# Proteome of late one-cell mouse embryos (rows 1–412 of 5367)

Zygotes were recovered from the oviducts of superovulated B6D2F1 females mated with B6D2F1 males, cultured in KSOM, and collected at the late one-cell stage for whole-embryo proteomics. This is before the major wave of zygotic genome activation, so the embryo still runs largely on proteins made by the oocyte.

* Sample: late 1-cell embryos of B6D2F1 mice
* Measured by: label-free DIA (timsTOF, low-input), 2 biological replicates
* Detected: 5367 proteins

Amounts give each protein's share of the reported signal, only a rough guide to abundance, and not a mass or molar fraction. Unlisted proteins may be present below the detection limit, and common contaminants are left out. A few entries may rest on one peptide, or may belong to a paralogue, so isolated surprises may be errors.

L-lactate dehydrogenase B chain (Ldhb): 3%; Inactive protein-arginine deiminase type-6 (Padi6): 1.5%; Oocyte-expressed protein homolog (Ooep): 1.3%; Zona pellucida sperm-binding protein 2 (Zp2): 1.3%; Transducin-like enhancer protein 6 (Tle6): 1.1%; Heat shock protein HSP 90-beta (Hsp90ab1): 1.1%; NACHT, LRR and PYD domains-containing protein 14 (Nlrp14): 1.1%; KH domain-containing protein 3 (Khdc3): 1%; DNA (cytosine-5)-methyltransferase 1 (Dnmt1): 0.99%; Endoplasmin (Hsp90b1): 0.94%; Heat shock cognate 71 kDa protein (Hspa8): 0.86%; Tubulin beta-4B chain (Tubb4b): 0.77%; Peroxiredoxin-1 (Prdx1): 0.76%; Cytosolic phospholipase A2 gamma (Pla2g4c): 0.76%; Bisphosphoglycerate mutase (Bpgm): 0.71%; Zona pellucida sperm-binding protein 3 (Zp3): 0.69%; Peroxisomal trans-2-enoyl-CoA reductase (Pecr): 0.65%; Actin, alpha cardiac muscle 1 (Actc1): 0.64%; Tubulin alpha-1A chain (Tuba1a): 0.63%; EZH inhibitory protein (Ezhip): 0.62%; Glycogenin-1 (Gyg1): 0.6%; Protein SGT1 homolog (Sugt1): 0.6%; Aldehyde dehydrogenase, mitochondrial (Aldh2): 0.59%.
E3 ubiquitin-protein ligase UHRF1 (Uhrf1): 0.59%; Radixin (Rdx): 0.59%; Glucose-6-phosphate 1-dehydrogenase X (G6pdx): 0.57%; Protein disulfide-isomerase A3 (Pdia3): 0.56%; Aldo-keto reductase family 1 member B1 (Akr1b1): 0.56%; Zona pellucida sperm-binding protein 1 (Zp1): 0.55%; Ubiquitin carboxyl-terminal hydrolase isozyme L1 (Uchl1): 0.5%; Nucleoplasmin-2 (Npm2): 0.49%; Creatine kinase B-type (Ckb): 0.46%; Peroxiredoxin-2 (Prdx2): 0.44%; NACHT, LRR and PYD domains-containing protein 5 (Nlrp5): 0.44%; ADP-sugar pyrophosphatase (Nudt5): 0.43%; NACHT, LRR and PYD domains-containing protein 4A (Nlrp4a): 0.43%; Peroxiredoxin-4 (Prdx4): 0.42%; Heat shock protein HSP 90-alpha (Hsp90aa1): 0.41%; Polyubiquitin-B (Ubb/Ubc): 0.41%; NACHT, LRR and PYD domains-containing protein 4F (Nlrp4f): 0.41%; Endoplasmic reticulum chaperone BiP (Hspa5): 0.4%; Eukaryotic initiation factor 4A-I (Eif4a1): 0.39%; 14-3-3 protein gamma (Ywhag): 0.37%; Peroxisomal N(1)-acetyl-spermine/spermidine oxidase (Paox): 0.36%; Phosphatidylinositol-3,5-bisphosphate 3-phosphatase MTMR14 (Mtmr14): 0.34%; Annexin A7 (Anxa7): 0.33%.
Elongation factor 1-alpha 1 (Eef1a1): 0.33%; Actin, cytoplasmic 2 (Actg1): 0.31%; Citrate synthase, mitochondrial (Cs): 0.3%; Lysophospholipase D GDPD1 (Gdpd1): 0.3%; 4-trimethylaminobutyraldehyde dehydrogenase (Aldh9a1): 0.3%; Spindlin-1 (Spin1): 0.3%; Zinc finger BED domain-containing protein 3 (Zbed3): 0.28%; Rab GDP dissociation inhibitor beta (Gdi2): 0.28%; 60 kDa heat shock protein, mitochondrial (Hspd1): 0.28%; 10 kDa heat shock protein, mitochondrial (Hspe1): 0.28%; Malate dehydrogenase, mitochondrial (Mdh2): 0.28%; Lambda-crystallin homolog (Cryl1): 0.27%; Acetyl-CoA acetyltransferase, mitochondrial (Acat1): 0.27%; Clathrin heavy chain 1 (Cltc): 0.27%; Puromycin-sensitive aminopeptidase (Npepps): 0.27%; Phosphatidylethanolamine-binding protein 1 (Pebp1): 0.27%; L-lactate dehydrogenase A chain (Ldha): 0.27%; Plastin-2 (Lcp1): 0.26%; Alpha-aminoadipic semialdehyde synthase, mitochondrial (Aass): 0.25%; NACHT, LRR and PYD domains-containing protein 9B (Nlrp9b): 0.25%; Prospero homeobox protein 1 (Prox1): 0.24%; Nuclear migration protein nudC (Nudc): 0.24%; Superoxide dismutase [Cu-Zn] (Sod1): 0.24%.
GTP-binding nuclear protein Ran (Ran): 0.23%; Adenylosuccinate synthetase isozyme 2 (Adss2): 0.23%; Cofilin-1 (Cfl1): 0.23%; Pyruvate kinase PKM (Pkm): 0.22%; Ubiquitin-conjugating enzyme E2 D3 (Ube2d3): 0.22%; Beta-actin-like protein 2 (Actbl2): 0.22%; Tubulin beta-2A chain (Tubb2a): 0.22%; DNA damage-binding protein 1 (Ddb1): 0.22%; Peroxiredoxin-5, mitochondrial (Prdx5): 0.21%; Major vault protein (Mvp): 0.21%; Inactive 2'-5'-oligoadenylate synthase 1D (Oas1d): 0.21%; Glyceraldehyde-3-phosphate dehydrogenase (Gapdh): 0.2%; 1,5-anhydro-D-fructose reductase (Akr1e2): 0.2%; Phospholipase A-2-activating protein (Plaa): 0.2%; Guanine deaminase (Gda): 0.19%; 14-3-3 protein zeta/delta (Ywhaz): 0.19%; Stress-70 protein, mitochondrial (Hspa9): 0.19%; Tubulin beta-6 chain (Tubb6): 0.19%; Aldo-keto reductase family 1 member A1 (Akr1a1): 0.19%; Alpha-enolase (Eno1): 0.19%; Rho GDP-dissociation inhibitor 1 (Arhgdia): 0.18%; Y-box-binding protein 2 (Ybx2): 0.18%; Calreticulin (Calr): 0.18%.
Peptidyl-prolyl cis-trans isomerase A (Ppia): 0.18%; Gamma-glutamylcyclotransferase (Ggct): 0.18%; Transitional endoplasmic reticulum ATPase (Vcp): 0.17%; Heat shock protein 105 kDa (Hsph1): 0.17%; Transmembrane protein 14C (Tmem14c): 0.16%; ADP/ATP translocase 4 (Slc25a31): 0.16%; Isocitrate dehydrogenase [NAD] subunit alpha, mitochondrial (Idh3a): 0.16%; Inactive 2'-5' oligoadenylate synthetase 1C (Oas1c): 0.16%; ATP synthase F(1) complex subunit alpha, mitochondrial (Atp5f1a): 0.15%; Probable ATP-dependent RNA helicase DDX6 (Ddx6): 0.15%; Tubulin beta-5 chain (Tubb5): 0.15%; Nucleosome assembly protein 1-like 4 (Nap1l4): 0.15%; Solute carrier family 25 member 3 (Slc25a3): 0.15%; Transcription elongation factor SPT6 (Supt6h): 0.15%; Ras-related protein Rab-7a (Rab7a): 0.15%; Ubiquitin-like modifier-activating enzyme 1 (Uba1): 0.15%; ATP synthase F(1) complex catalytic subunit beta, mitochondrial (Atp5f1b): 0.14%; Arginase-2, mitochondrial (Arg2): 0.14%; Elongation factor 1-gamma (Eef1g): 0.14%; Protein disulfide-isomerase A6 (Pdia6): 0.14%; ADP/ATP translocase 2 (Slc25a5): 0.14%; 14-3-3 protein epsilon (Ywhae): 0.14%; WD repeat-containing protein 1 (Wdr1): 0.14%.
Ras-related protein Rab-11B (Rab11b): 0.14%; NACHT, LRR and PYD domains-containing protein 4E (Nlrp4e): 0.14%; CDP-diacylglycerol--glycerol-3-phosphate 3-phosphatidyltransferase, mitochondrial (Pgs1): 0.14%; Kelch repeat and BTB domain-containing protein 8 (Kbtbd8): 0.14%; T-complex protein 1 subunit theta (Cct8): 0.13%; Bcl-2-like protein 10 (Bcl2l10): 0.13%; Cullin-1 (Cul1): 0.13%; Poly(rC)-binding protein 1 (Pcbp1): 0.13%; Alpha-aminoadipic semialdehyde dehydrogenase (Aldh7a1): 0.13%; Phosphatidylcholine transfer protein (Pctp): 0.13%; Protein disulfide-isomerase A4 (Pdia4): 0.13%; Glutathione S-transferase A4 (Gsta4): 0.12%; Cullin-associated NEDD8-dissociated protein 1 (Cand1): 0.12%; T-complex protein 1 subunit alpha (Tcp1): 0.12%; Protein disulfide-isomerase (P4hb): 0.12%; Adenylate kinase 4, mitochondrial (Ak4): 0.12%; Prohibitin-2 (Phb2): 0.12%; Adenylate kinase 2, mitochondrial (Ak2): 0.12%; Malate dehydrogenase, cytoplasmic (Mdh1): 0.12%; Vesicle-associated membrane protein-associated protein A (Vapa): 0.12%; Elongation factor 2 (Eef2): 0.12%; (E2-independent) E3 ubiquitin-conjugating enzyme FATS (D7Ertd443e): 0.12%; Elongin-C (Eloc): 0.12%.
Importin subunit alpha-1 (Kpna2): 0.12%; Heat shock 70 kDa protein 4 (Hspa4): 0.12%; Tubulin alpha-8 chain (Tuba8): 0.12%; Programmed cell death protein 5 (Pdcd5): 0.11%; Glutathione S-transferase Mu 5 (Gstm5): 0.11%; 2-oxoglutarate dehydrogenase complex component E1 (Ogdh): 0.11%; Ubiquitin-conjugating enzyme E2 G1 (Ube2g1): 0.11%; Regucalcin (Rgn): 0.11%; Prohibitin 1 (Phb1): 0.11%; Fructose-bisphosphate aldolase A (Aldoa): 0.11%; Insulin-like growth factor 2 mRNA-binding protein 2 (Igf2bp2): 0.11%; ATPase inhibitor, mitochondrial (Atp5if1): 0.1%; Glucose-6-phosphate isomerase (Gpi): 0.1%; Galactose mutarotase (Galm): 0.1%; Thioredoxin domain-containing protein 5 (Txndc5): 0.1%; Oxaloacetate tautomerase Fahd2a, mitochondrial (Fahd2a): 0.099%; Mitochondrial inner membrane m-AAA protease component AFG3L2 (Afg3l2): 0.098%; Stress-induced-phosphoprotein 1 (Stip1): 0.097%; Ras-related protein Rab-14 (Rab14): 0.096%; Aflatoxin B1 aldehyde reductase member 2 (Akr7a2): 0.096%; ATPase GET3 (Get3): 0.095%; L-lactate dehydrogenase C chain (Ldhc): 0.095%; Gem-associated protein 5 (Gemin5): 0.094%.
Jupiter microtubule associated homolog 2 (Jpt2): 0.094%; Vesicle-fusing ATPase (Nsf): 0.094%; Importin subunit beta-1 (Kpnb1): 0.093%; Ran-specific GTPase-activating protein (Ranbp1): 0.093%; Histone RNA hairpin-binding protein (Slbp): 0.093%; Peroxisomal acyl-coenzyme A oxidase 3 (Acox3): 0.093%; Protein transport protein Sec61 subunit beta (Sec61b): 0.093%; Histone-binding protein RBBP4 (Rbbp4): 0.093%; ADP-ribosylation factor 3 (Arf3/Arf1): 0.093%; Mitochondrial import receptor subunit TOM34 (Tomm34): 0.093%; ATP-dependent RNA helicase DDX3X (Ddx3x): 0.092%; GDP-mannose 4,6 dehydratase (Gmds): 0.092%; E3 ubiquitin-protein ligase MARCHF5 (Marchf5): 0.092%; Peroxisomal multifunctional enzyme type 2 (Hsd17b4): 0.092%; Rhophilin-2 (Rhpn2): 0.092%; COP9 signalosome complex subunit 3 (Cops3): 0.092%; Dephospho-CoA kinase domain-containing protein (Dcakd): 0.091%; RUN and FYVE domain-containing protein 1 (Rufy1): 0.091%; Protein NipSnap homolog 2 (Nipsnap2): 0.091%; Non-selective voltage-gated ion channel VDAC3 (Vdac3): 0.09%; T-complex protein 1 subunit zeta (Cct6a): 0.09%; Glutathione S-transferase A1 (Gsta1): 0.089%; Histone H4 (H4c1): 0.089%.
Platelet-activating factor acetylhydrolase IB subunit beta (Pafah1b1): 0.088%; Synaptic vesicle membrane protein VAT-1 homolog (Vat1): 0.088%; Protein FAM151A (Fam151a): 0.088%; Thioredoxin-dependent peroxide reductase, mitochondrial (Prdx3): 0.087%; Calnexin (Canx): 0.087%; Hsc70-interacting protein (St13): 0.087%; Inositol oxygenase (Miox): 0.087%; Myosin regulatory light chain 12B (Myl12b): 0.086%; F-box/WD repeat-containing protein 15 (Fbxw15): 0.086%; 1,4-alpha-glucan-branching enzyme (Gbe1): 0.085%; Cytochrome c oxidase subunit 6C (Cox6c): 0.085%; Cytochrome c oxidase subunit NDUFA4 (Ndufa4): 0.083%; Transforming acidic coiled-coil-containing protein 3 (Tacc3): 0.083%; Annexin A6 (Anxa6): 0.082%; Peptidyl-prolyl cis-trans isomerase B (Ppib): 0.082%; Origin recognition complex subunit 4 (Orc4): 0.082%; Placenta-specific gene 8 protein (Plac8): 0.081%; Plastin-1 (Pls1): 0.081%; Proteasome subunit beta type-6 (Psmb6): 0.08%; Endoplasmic reticulum resident protein 29 (Erp29): 0.079%; 14-3-3 protein beta/alpha (Ywhab): 0.079%; Alpha-actinin-1 (Actn1): 0.079%; Platelet-activating factor acetylhydrolase IB subunit alpha1 (Pafah1b3): 0.079%.
Coatomer subunit alpha (Copa): 0.079%; NEDD8-conjugating enzyme Ubc12 (Ube2m): 0.078%; E3 ubiquitin-protein ligase RNF114 (Rnf114): 0.077%; Traf2 and NCK-interacting protein kinase (Tnik): 0.077%; Oogenesin-1 (Oog1): 0.077%; Tubulin-specific chaperone A (Tbca): 0.077%; Elongation factor 1-delta (Eef1d): 0.077%; Mitochondrial Rho GTPase 1 (Rhot1): 0.077%; Histone H2B type 1-K (H2bc12): 0.077%; ATP synthase F(0) complex subunit f, mitochondrial (Atp5mf): 0.077%; T-complex protein 1 subunit beta (Cct2): 0.077%; Regulator of nonsense transcripts 1 (Upf1): 0.076%; Ras-related protein Rab-2A (Rab2a): 0.076%; ATP-dependent RNA helicase DDX19A (Ddx19a): 0.076%; Zinc finger protein 57 (Zfp57): 0.075%; Mitotic checkpoint serine/threonine-protein kinase BUB1 beta (Bub1b): 0.074%; Transmembrane emp24 domain-containing protein 10 (Tmed10): 0.074%; Adenosylhomocysteinase (Ahcy): 0.074%; Nexilin (Nexn): 0.073%; Profilin-1 (Pfn1): 0.073%; U6 snRNA-associated Sm-like protein LSm6 (Lsm6): 0.073%; Low molecular weight phosphotyrosine protein phosphatase (Acp1): 0.072%; 14-3-3 protein theta (Ywhaq): 0.072%.
Protein PRRC2C (Prrc2c): 0.072%; 26S proteasome non-ATPase regulatory subunit 5 (Psmd5): 0.072%; Actin-related protein 2/3 complex subunit 4 (Arpc4): 0.072%; Myosin-9 (Myh9): 0.072%; Ubiquitin thioesterase OTUB1 (Otub1): 0.071%; Serine/threonine-protein phosphatase 2B catalytic subunit beta isoform (Ppp3cb): 0.071%; Cytochrome c, somatic (Cycs): 0.071%; Thimet oligopeptidase (Thop1): 0.07%; T-complex protein 1 subunit eta (Cct7): 0.07%; Dihydrolipoyl dehydrogenase, mitochondrial (Dld): 0.07%; Spermidine synthase (Srm): 0.069%; Ras-related protein Rab-21 (Rab21): 0.069%; Ubiquitin-like protein 7 (Ubl7): 0.069%; Serine/threonine-protein phosphatase 2A 65 kDa regulatory subunit A alpha isoform (Ppp2r1a): 0.069%; Glucosidase 2 subunit beta (Prkcsh): 0.069%; Parkinson disease protein 7 homolog (Park7): 0.069%; C-1-tetrahydrofolate synthase, cytoplasmic (Mthfd1): 0.069%; Transketolase (Tkt): 0.069%; Histone H3.3C (H3-5/H3c1/H3c2/…): 0.069%; Protein LSM14 homolog B (Lsm14b): 0.068%; Nuclear autoantigenic sperm protein (Nasp): 0.068%; Eukaryotic translation initiation factor 4E type 3 (Eif4e3): 0.067%; Heat shock-related 70 kDa protein 2 (Hspa2): 0.067%.
Acylamino-acid-releasing enzyme (Apeh): 0.066%; F-actin-capping protein subunit alpha-1 (Capza1): 0.066%; T-complex protein 1 subunit gamma (Cct3): 0.066%; Plastin-3 (Pls3): 0.066%; Programmed cell death 6-interacting protein (Pdcd6ip): 0.066%; Ketimine reductase mu-crystallin (Crym): 0.065%; Fumarate hydratase, mitochondrial (Fh): 0.064%; Translation factor Guf1, mitochondrial (Guf1): 0.064%; Tubulin beta-4A chain (Tubb4a): 0.064%; Glutathione S-transferase LANCL1 (Lancl1): 0.064%; Dolichyl-diphosphooligosaccharide--protein glycosyltransferase 48 kDa subunit (Ddost): 0.064%; Activator of 90 kDa heat shock protein ATPase homolog 1 (Ahsa1): 0.064%; Glomulin (Glmn): 0.063%; TGF-beta-activated kinase 1 and MAP3K7-binding protein 3 (Tab3): 0.063%; Lon protease homolog, mitochondrial (Lonp1): 0.063%; Tubulin beta-2B chain (Tubb2b): 0.063%; Destrin (Dstn): 0.062%; Small ribosomal subunit protein uS4 (Rps9): 0.062%; Y-box-binding protein 1 (Ybx1): 0.062%; Superoxide dismutase [Mn], mitochondrial (Sod2): 0.061%; V-type proton ATPase subunit B, brain isoform (Atp6v1b2): 0.061%; Protein kinase C and casein kinase substrate in neurons protein 2 (Pacsin2): 0.061%; Ret finger protein-like 4A (Rfpl4a): 0.06%.
Presenilin-associated rhomboid-like protein, mitochondrial (Parl): 0.06%; COP9 signalosome complex subunit 7a (Cops7a): 0.06%; Adenosine kinase (Adk): 0.06%; TBC1 domain family member 15 (Tbc1d15): 0.059%; Enoyl-[acyl-carrier-protein] reductase, mitochondrial (Mecr): 0.059%; NACHT, LRR and PYD domains-containing protein 4B (Nlrp4b): 0.059%; Microtubule-associated protein 4 (Map4): 0.059%; Large ribosomal subunit protein eL22 (Rpl22): 0.059%; Sterol carrier protein 2 (Scp2): 0.059%; Ubiquitin-conjugating enzyme E2 S (Ube2s): 0.059%; Ubiquitin carboxyl-terminal hydrolase 9X (Usp9x): 0.058%; ATP synthase F(0) complex subunit e, mitochondrial (Atp5me): 0.058%; F-actin-capping protein subunit beta (Capzb): 0.058%; Hypoxia up-regulated protein 1 (Hyou1): 0.058%; Oviduct-specific glycoprotein (Ovgp1): 0.058%; 3-hydroxyacyl-CoA dehydrogenase type-2 (Hsd17b10): 0.058%; Methionine adenosyltransferase 2 subunit beta (Mat2b): 0.057%; Ras-related GTP-binding protein A (Rraga): 0.057%; Kinectin (Ktn1): 0.057%; Small ribosomal subunit protein uS13 (Rps18): 0.056%; Coatomer subunit beta' (Copb2): 0.056%; Msx2-interacting protein (Spen): 0.056%; SUMO-conjugating enzyme UBC9 (Ube2i): 0.056%.
Glutathione S-transferase P 1 (Gstp1): 0.055%; Small ribosomal subunit protein uS11 (Rps14): 0.055%; Delta-1-pyrroline-5-carboxylate dehydrogenase, mitochondrial (Aldh4a1): 0.055%; Glutaredoxin-1 (Glrx): 0.055%; Cytoplasmic dynein 1 heavy chain 1 (Dync1h1): 0.055%; Heat shock 70 kDa protein 1-like (Hspa1l): 0.054%; Apoptosis-inducing factor 1, mitochondrial (Aifm1): 0.054%; Vacuolar ATPase assembly protein VMA22 (Vma22): 0.054%; 14-3-3 protein eta (Ywhah): 0.054%; Polyadenylate-binding protein 1 (Pabpc1): 0.054%; Autophagy-related protein 16-1 (Atg16l1): 0.054%; Early endosome antigen 1 (Eea1): 0.054%; Pyrroline-5-carboxylate reductase 3 (Pycr3): 0.054%; Macrophage migration inhibitory factor (Mif): 0.054%; Ubiquitin-conjugating enzyme E2 K (Ube2k): 0.053%; MICOS complex subunit Mic60 (Immt): 0.053%; Cytochrome b-c1 complex subunit 2, mitochondrial (Uqcrc2): 0.053%; Small ribosomal subunit protein RACK1 (Rack1): 0.053%; ATP synthase peripheral stalk subunit OSCP, mitochondrial (Atp5po): 0.053%; Tubulin alpha-3 chain (Tuba3a): 0.053%; Cyclin-dependent kinase 1 (Cdk1): 0.052%; Dynein light chain 2, cytoplasmic (Dynll2): 0.052%; V-type proton ATPase catalytic subunit A (Atp6v1a): 0.052%.
Large ribosomal subunit protein eL8 (Rpl7a): 0.052%; Small ribosomal subunit protein uS3 (Rps3): 0.051%; Sec1 family domain-containing protein 1 (Scfd1): 0.051%; Vacuolar protein sorting-associated protein 4A (Vps4a): 0.051%; Fatty acid-binding protein 5 (Fabp5): 0.051%; Diacylglycerol lipase-beta (Daglb): 0.051%; Large ribosomal subunit protein uL23 (Rpl23a): 0.051%; KH homology domain-containing protein 1B (Khdc1b): 0.05%; Dynamin-1-like protein (Dnm1l): 0.05%; Thioredoxin reductase 1, cytoplasmic (Txnrd1): 0.05%; Long-chain-fatty-acid--CoA ligase 1 (Acsl1): 0.05%; Carboxypeptidase A1 (Cpa1): 0.05%; COP9 signalosome complex subunit 2 (Cops2): 0.05%; Ras-related protein Rab-5C (Rab5c): 0.05%; Proteasome subunit alpha type-7 (Psma7): 0.05%; Vesicle-associated membrane protein-associated protein B (Vapb): 0.05%; Immunoglobulin-binding protein 1 (Igbp1): 0.05%; Peptidyl-prolyl cis-trans isomerase FKBP2 (Fkbp2): 0.05%; Myosin-10 (Myh10): 0.049%; Small ribosomal subunit protein eS4 (Rps4x): 0.049%; Acyl-coenzyme A thioesterase 8 (Acot8): 0.049%; Inorganic pyrophosphatase (Ppa1): 0.049%; Protein VAC14 homolog (Vac14): 0.049%.
COP9 signalosome complex subunit 1 (Gps1): 0.049%; Developmental pluripotency-associated protein 5A (Dppa5a): 0.049%; Oocyte-secreted protein 1 (Oosp1): 0.048%; Protein CDV3 (Cdv3): 0.048%; Small ribosomal subunit protein eS25 (Rps25): 0.048%; Neurolysin, mitochondrial (Nln): 0.048%; Pyruvate carboxylase, mitochondrial (Pc): 0.048%; Transmembrane emp24 domain-containing protein 9 (Tmed9): 0.047%; Keratin, type I cytoskeletal 19 (Krt19): 0.047%; A-kinase anchor protein 12 (Akap12): 0.047%; Alpha-actinin-4 (Actn4): 0.047%; RNA-binding protein FXR1 (Fxr1): 0.047%; Surfeit locus protein 4 (Surf4): 0.047%; Large ribosomal subunit protein eL13 (Rpl13): 0.047%; 26S proteasome non-ATPase regulatory subunit 2 (Psmd2): 0.046%; Laminin subunit beta-1 (Lamb1): 0.046%; Large ribosomal subunit protein uL11 (Rpl12): 0.046%; Poly(U)-binding-splicing factor PUF60 (Puf60): 0.046%; Desmoplakin (Dsp): 0.046%; Cytochrome b-c1 complex subunit 1, mitochondrial (Uqcrc1): 0.046%; Polypyrimidine tract-binding protein 2 (Ptbp2): 0.046%; Proteasome subunit alpha type-3 (Psma3): 0.046%; Actin-related protein 2/3 complex subunit 5-like protein (Arpc5l): 0.046%.
Small ribosomal subunit protein eS7 (Rps7): 0.046%; Lysosome-associated membrane glycoprotein 1 (Lamp1): 0.046%; Carnitine O-palmitoyltransferase 2, mitochondrial (Cpt2): 0.046%; Lysophosphatidylserine lipase ABHD12 (Abhd12): 0.046%; Transcription factor BTF3 homolog 4 (Btf3l4): 0.046%; Coiled-coil domain-containing protein 110 (Ccdc110): 0.045%; Dolichyl-diphosphooligosaccharide--protein glycosyltransferase subunit 1 (Rpn1): 0.045%; Proteasome adapter and scaffold protein ECM29 (Ecpas): 0.045%; Interferon-related developmental regulator 1 (Ifrd1): 0.045%; Large ribosomal subunit protein uL30 (Rpl7): 0.045%; Nuclear pore complex protein Nup93 (Nup93): 0.045%; NADH-cytochrome b5 reductase 3 (Cyb5r3): 0.045%; UMP-CMP kinase (Cmpk1): 0.045%; Cytochrome c oxidase subunit 4 isoform 1, mitochondrial (Cox4i1): 0.045%; Elongin-B (Elob): 0.044%; NSFL1 cofactor p47 (Nsfl1c): 0.044%; CTP synthase 1 (Ctps1): 0.044%; Inosine-5'-monophosphate dehydrogenase 2 (Impdh2): 0.044%; MICOS complex subunit Mic26 (Apoo): 0.044%; Alpha-ketoglutarate dehydrogenase component 4 (Kgd4): 0.044%; Cofilin-2 (Cfl2): 0.044%; Large ribosomal subunit protein eL6 (Rpl6): 0.043%; Cytochrome c oxidase subunit 6B1 (Cox6b1): 0.043%.
Lysophospholipase-like protein 1 (Lyplal1): 0.043%; Trifunctional enzyme subunit alpha, mitochondrial (Hadha): 0.043%; Small ribosomal subunit protein uS5 (Rps2): 0.043%; Large ribosomal subunit protein uL15 (Rpl27a): 0.043%; Cytoplasmic aconitate hydratase (Aco1): 0.043%; Bifunctional glutamate/proline--tRNA ligase (Eprs1): 0.043%; Non-selective voltage-gated ion channel VDAC2 (Vdac2): 0.043%; Heterochromatin protein 1-binding protein 3 (Hp1bp3): 0.043%; Histidine--tRNA ligase, cytoplasmic (Hars1): 0.042%; Heterogeneous nuclear ribonucleoprotein K (Hnrnpk): 0.042%; Proliferating cell nuclear antigen (Pcna): 0.042%; Ubiquitin-conjugating enzyme E2 Q2 (Ube2q2): 0.042%; Ubiquitin-conjugating enzyme E2 variant 1 (Ube2v1): 0.042%; DnaJ homolog subfamily C member 7 (Dnajc7): 0.042%; Lysine-specific demethylase 2B (Kdm2b): 0.042%; Tubulin alpha-4A chain (Tuba4a): 0.042%; DNA-directed RNA polymerase II subunit RPB7 (Polr2g): 0.041%; Isoleucine--tRNA ligase, cytoplasmic (Iars1): 0.041%; Histone H2A type 1-B (H2ac4/H2ac6/H2ac7/…): 0.041%; Rab3 GTPase-activating protein non-catalytic subunit (Rab3gap2): 0.041%; Phosphoglycerate kinase 1 (Pgk1): 0.041%.

The ranking is dominated by the same maternal proteins that fill the egg, including the subcortical maternal complex (Padi6, Ooep, Tle6, Khdc3) and Npm2, a maternal histone chaperone. Zona pellucida proteins remain prominent because the embryos are still inside their zona.